Proteins in unirradiated human keratinocytes, combined from differential centrifugation fractions [1-284 of 4269]

Cultured human keratinocytes that were not exposed to UVA light were gently lysed and separated by a series of increasingly fast centrifugation steps into fractions enriched in different organelles. Each fraction was digested and analysed by label-free mass spectrometry, and the fractions were combined here to approximate the cell's protein content. These cells served as the baseline for a study of how UVA light, the most abundant UV radiation reaching the skin, moves proteins between cellular compartments.

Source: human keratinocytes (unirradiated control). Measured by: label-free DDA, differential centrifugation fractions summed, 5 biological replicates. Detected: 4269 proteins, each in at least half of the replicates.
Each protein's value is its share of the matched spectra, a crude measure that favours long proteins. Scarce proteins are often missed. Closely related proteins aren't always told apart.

rank	gene name	abundance (%)
1	AHNAK	2.2
2	PLEC	0.9
3	MYH9	0.75
4	ACTB	0.67
5	EEF1A1/EEF1A1P5	0.62
6	FLNB	0.57
7	FLNA	0.51
8	ANXA2P2/ANXA2	0.5
9	PKM	0.5
10	HSP90AB1/HSP90AB3P	0.47
11	TUBB4B	0.4
12	EEF2	0.39
13	HSPA5	0.38
14	ITGB4	0.37
15	IQGAP1/IQGAP3	0.37
16	DYNC1H1	0.37
17	HSPA1A/HSPA1B	0.37
18	DSP	0.36
19	HSPA8	0.36
20	GAPDH	0.35
21	ACTN4/ACTN3	0.35
22	FASN	0.33
23	CLTC	0.33
24	KRT7	0.32
25	HSPD1	0.32
26	ATP5F1B	0.31
27	TUBA1B/TUBA4B	0.31
28	CTNND1	0.31
29	PPL	0.3
30	ATP1A1/ATP1A3/ATP4A/…	0.3
31	ALDOA	0.3
32	EZR	0.29
33	KRT8/GFAP	0.29
34	HSP90AA1/HSP90AA2P/HSP90AA4P	0.28
35	JUP	0.28
36	SPTBN1	0.27
37	ENO1	0.27
38	PDIA3	0.27
39	ATP5F1A	0.26
40	HNRNPU	0.26
41	KRT14/KRT26	0.25
42	TKT	0.25
43	LIMD2/LIMA1	0.25
44	SPTAN1	0.25
45	NIN/RRBP1	0.24
46	PDLIM1	0.24
47	KRT4	0.24
48	HSP90B1	0.23
49	KTN1	0.22
50	LMNA	0.22
51	HNRNPA2B1	0.22
52	SERPINB5	0.22
53	ANXA1	0.22
54	MYH14	0.21
55	MSN	0.2
56	NCL	0.2
57	TRIM29	0.2
58	SND1	0.2
59	PGK1	0.2
60	TNKS1BP1	0.2
61	MTHFD1	0.19
62	GLUD1/GLUD2	0.19
63	HNRNPK	0.19
64	PRDX1	0.19
65	EPRS1	0.19
66	EGFR/ERBB4	0.19
67	EEF1G	0.18
68	HSPB1	0.18
69	HADHA	0.18
70	EIF4A1	0.18
71	ITGA6	0.18
72	VCP	0.17
73	XRCC6	0.17
74	CCT2	0.17
75	MVP	0.17
76	PPIAL4E/PPIAL4H/PPIAL4C/…	0.16
77	YWHAZ	0.16
78	HLA-A	0.16
79	HNRNPA1/HNRNPA1L2	0.16
80	UBA1	0.16
81	LRPPRC/PNPLA8	0.16
82	XRCC5	0.16
83	PKP3	0.16
84	EPB41L1	0.16
85	NPM1	0.16
86	PA2G4	0.16
87	IVL	0.16
88	KRT6A	0.16
89	P4HB	0.16
90	EPPK1	0.15
91	SLC3A2	0.15
92	COPA	0.15
93	MYO1B	0.15
94	TJP2	0.15
95	KRT5	0.15
96	RPL4	0.15
97	TLN1	0.15
98	ASS1	0.15
99	KRT1	0.15
100	TUFM	0.15
101	YWHAE	0.15
102	TPI1	0.15
103	IMMT	0.15
104	RPN1	0.15
105	TRIM28	0.14
106	HNRNPM	0.14
107	CCT5	0.14
108	VDAC1	0.14
109	EIF3A	0.14
110	RNH1	0.14
111	ALPP/ALPI	0.14
112	CTTN	0.14
113	ATP2A1/ATP2A2/ATP2A3	0.14
114	MDH2	0.14
115	CKAP4	0.14
116	STIP1	0.14
117	CFL1	0.14
118	CCT3	0.14
119	PABPC1/PABPC1L/PABPC5/…	0.14
120	PRKDC	0.14
121	RACK1	0.14
122	PHGDH	0.14
123	HSPA9	0.13
124	KRT17	0.13
125	GCN1	0.13
126	LCP1/PLS3	0.13
127	DHX9	0.13
128	GANAB	0.13
129	MYO1C	0.13
130	FAM83H	0.13
131	SEPTIN9	0.13
132	ITGB1	0.13
133	KRT18	0.13
134	RPL3/RPL3L	0.13
135	CAP2/CAP1	0.13
136	DDX17	0.13
137	TCP1	0.13
138	RPL5	0.12
139	NONO	0.12
140	RPS3A	0.12
141	CCT8	0.12
142	FSCN1	0.12
143	CKMT1A/CKMT2	0.12
144	VDAC2	0.12
145	VCL	0.12
146	CALR	0.12
147	CCT6A	0.12
148	TACSTD2	0.12
149	KRT15	0.12
150	SFN	0.12
151	TPM4	0.12
152	LAD1	0.12
153	PLXNB2	0.12
154	DSG2	0.12
155	LDHA/LDHC/LDHAL6A	0.12
156	SYNCRIP	0.12
157	KRT9	0.12
158	HMGB1P1/HMGB1	0.12
159	ALDH1A2/ALDH2/ALDH1A3	0.11
160	CANX	0.11
161	RCC2	0.11
162	PFN1	0.11
163	RPL7A	0.11
164	ITGA2	0.11
165	NIBAN2	0.11
166	DDX39B	0.11
167	HNRNPA3	0.11
168	SEPTIN7	0.11
169	EHD1	0.11
170	DDX3X/DDX3Y/DDX4	0.11
171	CTSD	0.11
172	SERPINH1	0.11
173	EIF4G1	0.11
174	S100A10	0.11
175	RPS8	0.11
176	H4C1	0.11
177	GSTP1	0.11
178	PCBP4/PCBP1	0.11
179	EVPLL/EVPL	0.11
180	UQCRC1	0.11
181	DDX1	0.11
182	TRIM25	0.11
183	SFPQ	0.11
184	TAGLN2/TAGLN3	0.11
185	ACTR3	0.11
186	RPSA	0.11
187	PDCD6IP	0.11
188	CAPN1	0.1
189	CARNS1/HUWE1	0.1
190	EIF2S3/EIF2S3B	0.1
191	SEPTIN2	0.1
192	H2AC11/H2AC7/H2AC20/…	0.1
193	RPL8	0.1
194	MYO18A	0.1
195	CSE1L	0.1
196	CCT4	0.1
197	HADHB	0.1
198	CLIC1	0.1
199	RPS3	0.1
200	EIF5A/EIF5AL1/EIF5A2	0.1
201	DLG4/DLG1	0.1
202	GNB2	0.1
203	CCT7	0.1
204	SDHA	0.1
205	UPF1	0.098
206	HSD17B4	0.098
207	GDI2	0.098
208	HNRNPD	0.098
209	LASP1	0.097
210	RPL6	0.096
211	EIF2S1	0.095
212	PPP2R1A	0.095
213	VASP	0.094
214	PDIA4	0.094
215	RPL17	0.094
216	GPI	0.094
217	SNRNP200	0.093
218	YBX3	0.093
219	CAST	0.092
220	RPLP2	0.092
221	BANF1	0.092
222	WDR1	0.092
223	SARG	0.092
224	RPS12	0.092
225	EEF1D	0.091
226	IARS1	0.091
227	RPS4Y1/RPS4X/RPS4Y2	0.091
228	ANXA11	0.091
229	SVIL	0.09
230	PLIN3	0.09
231	PRPF8	0.089
232	ILF3	0.089
233	COPB1	0.088
234	EFTUD2	0.088
235	HSPH1	0.088
236	SLC25A5/SLC25A31	0.088
237	CAT	0.087
238	HSPE1	0.087
239	RUVBL1	0.087
240	RPLP0/RPLP0P6	0.087
241	RPN2	0.087
242	HNRNPCL2/HNRNPCL3/HNRNPCL1/…	0.087
243	EIF3CL/EIF3C	0.087
244	KRT10/KRT28/KRT25	0.086
245	G3BP1	0.086
246	YWHAB	0.086
247	ACSL3	0.086
248	CAPZB	0.084
249	RPL9	0.084
250	PPIB	0.083
251	AHNAK2	0.083
252	NUMA1	0.083
253	COPG1	0.083
254	DDB1	0.083
255	COMT	0.082
256	PTBP1	0.082
257	HNRNPL	0.082
258	EIF3D	0.082
259	PRDX5	0.082
260	TOMM70	0.082
261	GOT2	0.082
262	SAMD9	0.081
263	FARSB	0.081
264	KIF5B	0.081
265	GNAT3/GNAI2/GNAT1/…	0.081
266	KARS1	0.081
267	PRDX2	0.081
268	MATR3	0.081
269	ARCN1	0.08
270	ARPC1B	0.08
271	TUBB	0.08
272	S100A14	0.08
273	HDLBP	0.08
274	EHD2	0.08
275	CAPZA1	0.08
276	RPS11	0.08
277	DIAPH1	0.079
278	MYL6	0.079
279	ATP2B4	0.079
280	SERBP1	0.079
281	PHB1	0.079
282	PARP1	0.079
283	GPD2	0.079
284	PPP1CA	0.079

The most abundant proteins include the giant scaffold AHNAK, the cytolinker plectin, desmoplakin, periplakin, junction plakoglobin and integrin beta-4, reflecting the desmosomes and hemidesmosomes that anchor epithelial keratinocytes to each other and to their substrate. The simple-epithelial keratins 7 and 8 rank above the basal keratinocyte keratin 14, so these cultured cells do not show a typical basal keratinocyte keratin profile. Because the same amount of protein was analysed from each fraction, the ranking can over- or under-represent particular compartments compared with a whole-cell lysate. The five replicates are separately cultured dishes of cells, not cells from different donors.